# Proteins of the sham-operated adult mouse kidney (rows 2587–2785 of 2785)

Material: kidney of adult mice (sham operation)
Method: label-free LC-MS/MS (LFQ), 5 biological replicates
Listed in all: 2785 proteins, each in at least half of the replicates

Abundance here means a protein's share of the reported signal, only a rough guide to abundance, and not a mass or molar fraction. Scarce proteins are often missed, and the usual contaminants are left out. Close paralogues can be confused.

gene name	protein	amount (ppm)	detected in
Smarca5	SWI/SNF-related matrix-associated actin-dependent regulator of chromatin subfamily A member 5	3.1	4/5
Vps33a	Vacuolar protein sorting-associated protein 33A	3.1	5/5
Trappc5	Trafficking protein particle complex subunit 5	3.1	5/5
Ktn1	Kinectin	3.1	3/5
Tollip	Toll-interacting protein	3	4/5
Skic8	Superkiller complex protein 8	3	5/5
Ttc39c	Tetratricopeptide repeat protein 39C	3	3/5
Lman2l	VIP36-like protein	3	4/5
Mrpl1	Large ribosomal subunit protein uL1m	3	4/5
Mapt	Microtubule-associated protein tau	3	3/5
Kpna3	Importin subunit alpha-4	3	4/5
Kcnj15	ATP-sensitive inward rectifier potassium channel 15	2.9	3/5
Ranbp3	Ran-binding protein 3	2.9	4/5
Epn1	Epsin-1	2.9	5/5
Pds5b	Sister chromatid cohesion protein PDS5 homolog B	2.9	5/5
Arhgef16	Rho guanine nucleotide exchange factor 16	2.9	4/5
Galc	Galactocerebrosidase	2.9	4/5
Arfgap2	ADP-ribosylation factor GTPase-activating protein 2	2.9	4/5
Luc7l3	Luc7-like protein 3	2.9	5/5
U2af2	Splicing factor U2AF 65 kDa subunit	2.9	5/5
Dnajb12	DnaJ homolog subfamily B member 12	2.9	3/5
Ermp1	Endoplasmic reticulum metallopeptidase 1	2.8	3/5
Iscu	Iron-sulfur cluster assembly enzyme ISCU	2.8	3/5
Aarsd1	Alanyl-tRNA editing protein Aarsd1	2.8	3/5
Alg2	Alpha-1,3/1,6-mannosyltransferase ALG2	2.8	5/5
Fetub	Fetuin-B	2.8	4/5
Tmem177	Transmembrane protein 177	2.8	4/5
Brcc3	Lys-63-specific deubiquitinase BRCC36	2.8	3/5
Zw10	Centromere/kinetochore protein zw10 homolog	2.8	3/5
Rab3gap2	Rab3 GTPase-activating protein non-catalytic subunit	2.8	4/5
Syne2	Nesprin-2	2.7	5/5
Myof	Myoferlin	2.7	4/5
Mapk3	Mitogen-activated protein kinase 3	2.7	4/5
Mfn1	Mitofusin-1	2.7	4/5
Mrpl24	Large ribosomal subunit protein uL24m	2.7	3/5
Mmrn2	Multimerin-2	2.7	4/5
Ndufaf2	NADH dehydrogenase [ubiquinone] 1 alpha subcomplex assembly factor 2	2.7	3/5
Ckb	Creatine kinase B-type	2.7	4/5
Nudcd2	NudC domain-containing protein 2	2.7	3/5
Pex6	Peroxisomal ATPase PEX6	2.7	3/5
Rwdd1	RWD domain-containing protein 1	2.7	5/5
Mprip	Myosin phosphatase Rho-interacting protein	2.7	5/5
Prkacb	cAMP-dependent protein kinase catalytic subunit beta	2.7	5/5
Slc27a4	Long-chain fatty acid transport protein 4	2.6	5/5
Coa6	Cytochrome c oxidase assembly factor 6 homolog	2.6	4/5
Sfrp1	Secreted frizzled-related protein 1	2.6	4/5
Ehd2	EH domain-containing protein 2	2.6	5/5
Dars2	Aspartate--tRNA ligase, mitochondrial	2.6	4/5
Tom1l2	TOM1-like protein 2	2.6	4/5
Isg15	Ubiquitin-like protein ISG15	2.6	5/5
Lima1	LIM domain and actin-binding protein 1	2.6	5/5
Mrpl16	Large ribosomal subunit protein uL16m	2.6	3/5
Exoc7	Exocyst complex component 7	2.6	5/5
Rps6ka3	Ribosomal protein S6 kinase alpha-3	2.5	3/5
Ppt1	Palmitoyl-protein thioesterase 1	2.5	3/5
Trabd	TraB domain-containing protein	2.5	3/5
Lsm2	U6 snRNA-associated Sm-like protein LSm2	2.5	5/5
Aak1	AP2-associated protein kinase 1	2.5	3/5
Fuca2	Plasma alpha-L-fucosidase	2.5	5/5
F10	Coagulation factor X	2.5	3/5
Snap29	Synaptosomal-associated protein 29	2.5	4/5
Efr3a	Protein EFR3 homolog A	2.5	5/5
Pbld2	Phenazine biosynthesis-like domain-containing protein 2	2.5	3/5
Serping1	Plasma protease C1 inhibitor	2.5	5/5
Plbd2	Putative phospholipase B-like 2	2.5	3/5
Gbf1	Golgi-specific brefeldin A-resistance guanine nucleotide exchange factor 1	2.5	5/5
Vasp	Vasodilator-stimulated phosphoprotein	2.5	3/5
Etfrf1	Electron transfer flavoprotein regulatory factor 1	2.5	3/5
Nudt14	Uridine diphosphate glucose pyrophosphatase NUDT14	2.5	3/5
Atpaf1	ATP synthase mitochondrial F1 complex assembly factor 1	2.5	5/5
Clcnkb/Clcnka	Chloride channel protein ClC-Kb	2.4	5/5
Sf3a2	Splicing factor 3A subunit 2	2.4	3/5
Cops8	COP9 signalosome complex subunit 8	2.4	3/5
Emb	Embigin	2.4	3/5
Lpl	Lipoprotein lipase	2.4	4/5
RO60	RNA-binding protein Ro60	2.4	3/5
Cygb	Cytoglobin	2.4	5/5
Ubqln2	Ubiquilin-2	2.4	4/5
Rab9a	Ras-related protein Rab-9A	2.4	5/5
Eftud2	116 kDa U5 small nuclear ribonucleoprotein component	2.4	4/5
Ttc23l	Tetratricopeptide repeat protein 23-like	2.4	5/5
Mrps2	Small ribosomal subunit protein uS2m	2.3	5/5
Itih5	Inter-alpha-trypsin inhibitor heavy chain H5	2.3	5/5
Igkv3-7	Ig kappa chain V-III region PC 2154	2.3	4/5
Man2c1	Alpha-mannosidase 2C1	2.3	5/5
Selenop	Selenoprotein P	2.2	5/5
Tmem65	Transmembrane protein 65	2.2	5/5
Reg3g	Regenerating islet-derived protein 3-gamma	2.2	3/5
Arl6	ADP-ribosylation factor-like protein 6	2.2	5/5
Cul4a	Cullin-4A	2.2	3/5
Gpam	Glycerol-3-phosphate acyltransferase 1, mitochondrial	2.2	5/5
Eif2b3	Translation initiation factor eIF2B subunit gamma	2.2	5/5
Dhx29	ATP-dependent RNA helicase DHX29	2.2	3/5
Osbpl6	Oxysterol-binding protein-related protein 6	2.2	5/5
Tmem167a	Protein kish-A	2.2	5/5
Sdf2l1	Stromal cell-derived factor 2-like protein 1	2.1	4/5
Glyr1	Cytokine-like nuclear factor N-PAC	2.1	3/5
Nup93	Nuclear pore complex protein Nup93	2.1	3/5
Fscn1	Fascin	2.1	5/5
Vps4a	Vacuolar protein sorting-associated protein 4A	2.1	3/5
Prpf4	U4/U6 small nuclear ribonucleoprotein Prp4	2.1	3/5
RtcA	RNA 3'-terminal phosphate cyclase	2.1	4/5
Pdlim2	PDZ and LIM domain protein 2	2.1	3/5
Rap1gds1	Rap1 GTPase-GDP dissociation stimulator 1	2.1	3/5
Gca	Grancalcin	2.1	5/5
Lgals3bp	Galectin-3-binding protein	2	4/5
Bcs1l	Mitochondrial chaperone BCS1	2	4/5
Enpp5	Ectonucleotide pyrophosphatase/phosphodiesterase family member 5	2	4/5
Niban2	Protein Niban 2	2	4/5
Septin5	Septin-5	2	3/5
Naglu	Alpha-N-acetylglucosaminidase	2	5/5
Mtmr12	Myotubularin-related protein 12	2	4/5
Ptpmt1	Phosphatidylglycerophosphatase and protein-tyrosine phosphatase 1	2	5/5
Arfgef2	Brefeldin A-inhibited guanine nucleotide-exchange protein 2	2	5/5
Crkl	Crk-like protein	2	4/5
Slc12a2	Solute carrier family 12 member 2	2	4/5
Nsun2	RNA cytosine C(5)-methyltransferase NSUN2	2	3/5
Timm21	Mitochondrial import inner membrane translocase subunit Tim21	1.9	3/5
Pafah1b3	Platelet-activating factor acetylhydrolase IB subunit alpha1	1.9	4/5
Srm	Spermidine synthase	1.9	3/5
Ppp3ca	Protein phosphatase 3 catalytic subunit alpha	1.9	3/5
Timmdc1	Complex I assembly factor TIMMDC1, mitochondrial	1.9	3/5
Rnasel	2-5A-dependent ribonuclease	1.9	3/5
Atxn10	Ataxin-10	1.8	5/5
C5	Complement C5	1.8	4/5
Rae1	mRNA export factor	1.8	3/5
Vac14	Protein VAC14 homolog	1.8	3/5
Selenot	Thioredoxin reductase-like selenoprotein T	1.8	3/5
Tpp2	Tripeptidyl-peptidase 2	1.8	5/5
Patj	InaD-like protein	1.7	3/5
Pex1	Peroxisomal ATPase PEX1	1.7	3/5
Habp2	Factor VII-activating protease	1.7	3/5
Arhgef2	Rho guanine nucleotide exchange factor 2	1.7	3/5
Lifr	Leukemia inhibitory factor receptor	1.7	3/5
Stard5	StAR-related lipid transfer protein 5	1.7	4/5
Bag2	BAG family molecular chaperone regulator 2	1.7	3/5
Vps36	Vacuolar protein-sorting-associated protein 36	1.7	4/5
Seh1l	Nucleoporin SEH1	1.6	3/5
Mrpl11	Large ribosomal subunit protein uL11m	1.6	4/5
Nadsyn1	Glutamine-dependent NAD(+) synthetase	1.6	5/5
Ero1a	ERO1-like protein alpha	1.6	5/5
Supv3l1	ATP-dependent RNA helicase SUPV3L1, mitochondrial	1.6	3/5
Tor1aip2	Torsin-1A-interacting protein 2	1.5	3/5
Nisch	Nischarin	1.5	4/5
Gys1	Glycogen [starch] synthase, muscle	1.5	4/5
Parp1	Poly [ADP-ribose] polymerase 1	1.5	3/5
Alg5	Dolichyl-phosphate beta-glucosyltransferase	1.5	3/5
Cyp4a10	Cytochrome P450 4A10	1.5	3/5
Mrpl39	Large ribosomal subunit protein mL39	1.5	4/5
Smpd1	Sphingomyelin phosphodiesterase	1.5	3/5
Tsg101	Tumor susceptibility gene 101 protein	1.5	3/5
Dmd	Dystrophin	1.5	3/5
Trnt1	CCA tRNA nucleotidyltransferase 1, mitochondrial	1.5	3/5
Hspa14	Heat shock 70 kDa protein 14	1.4	4/5
Agfg2	Arf-GAP domain and FG repeat-containing protein 2	1.4	5/5
Smad3/Smad9/Smad2	Mothers against decapentaplegic homolog 3	1.4	3/5
Sirt3	NAD-dependent protein deacetylase sirtuin-3	1.4	3/5
C8b	Complement component C8 beta chain	1.4	3/5
Snx8	Sorting nexin-8	1.4	3/5
Plau	Urokinase-type plasminogen activator	1.4	4/5
Dennd10	DENN domain-containing protein 10	1.4	4/5
Hnrnpdl	Heterogeneous nuclear ribonucleoprotein D-like	1.3	3/5
Agt	Angiotensinogen	1.3	3/5
Tgfb1i1	Transforming growth factor beta-1-induced transcript 1 protein	1.3	3/5
Prkab1	5'-AMP-activated protein kinase subunit beta-1	1.3	5/5
Golga3	Golgin subfamily A member 3	1.3	3/5
Ago2	Protein argonaute-2	1.3	3/5
Grsf1	G-rich sequence factor 1	1.3	4/5
Man1a1	Mannosyl-oligosaccharide 1,2-alpha-mannosidase IA	1.2	3/5
Tbc1d22a	TBC1 domain family member 22A	1.2	3/5
Top2b	DNA topoisomerase 2-beta	1.2	4/5
Erlec1	Endoplasmic reticulum lectin 1	1.2	4/5
Slc22a26	Solute carrier family 22 (organic cation transporter), member 26	1.2	3/5
Mrps23	Small ribosomal subunit protein mS23	1.1	3/5
Soat1	Sterol O-acyltransferase 1	1.1	3/5
Uqcc1	Ubiquinol-cytochrome c reductase complex assembly factor 1	1.1	3/5
Cavin1	Caveolae-associated protein 1	1.1	3/5
Rabgap1l	Rab GTPase-activating protein 1-like	1.1	3/5
Vps53	Vacuolar protein sorting-associated protein 53 homolog	1	4/5
Dpysl3	Dihydropyrimidinase-related protein 3	1	4/5
Ate1	Arginyl-tRNA--protein transferase 1	1	4/5
Lrrc40	Leucine-rich repeat-containing protein 40	0.99	3/5
Dtymk	Thymidylate kinase	0.98	3/5
Dkc1	H/ACA ribonucleoprotein complex subunit DKC1	0.97	3/5
Pdk1	[Pyruvate dehydrogenase (acetyl-transferring)] kinase isozyme 1, mitochondrial	0.93	3/5
Serpinb6b	NK13	0.91	5/5
Mttp	Microsomal triglyceride transfer protein large subunit	0.86	4/5
Ube2g1	Ubiquitin-conjugating enzyme E2 G1	0.86	4/5
Itfg1	T-cell immunomodulatory protein	0.85	3/5
Cyfip2	Cytoplasmic FMR1-interacting protein 2	0.81	3/5
Ggt5	Glutathione hydrolase 5 proenzyme	0.79	3/5
Hectd3	E3 ubiquitin-protein ligase HECTD3	0.76	3/5
Flii	Protein flightless-1 homolog	0.72	3/5
Tmem43	Transmembrane protein 43	0.71	3/5
Mcam	Cell surface glycoprotein MUC18	0.6	3/5
Psme4	Proteasome activator complex subunit 4	0.59	3/5
Stk25	Serine/threonine-protein kinase 25	0.53	4/5
Serpinf1	Pigment epithelium-derived factor	0.53	3/5
Rnf213	E3 ubiquitin-protein ligase RNF213	0.33	3/5